# mutS2 (Endonuclease MutS2 (EC 3.1.-.-)), Bacteroides thetaiotaomicron

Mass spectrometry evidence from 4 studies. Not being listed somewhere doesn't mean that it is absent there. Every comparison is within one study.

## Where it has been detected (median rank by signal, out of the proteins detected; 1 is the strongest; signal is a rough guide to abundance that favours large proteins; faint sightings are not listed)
- cultured cells — rank 750 of 2000 (2 studies, 460 to 1000)

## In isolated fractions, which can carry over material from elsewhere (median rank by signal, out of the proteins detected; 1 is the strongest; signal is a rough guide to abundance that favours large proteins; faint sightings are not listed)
- cultured cells, membranes — rank 830 of 3200 (1 study)

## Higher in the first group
- ppGpp0 in rokA deletion vs rokA deletion alone [whole cells of Bacteroides thetaiotaomicron VPI-5482]: 1.5-fold (n=5)

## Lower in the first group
- co-culture with Agathobacter rectalis vs mono-culture [Bacteroides thetaiotaomicron grown anaerobically in mGAM medium]: 1.6-fold (n=4)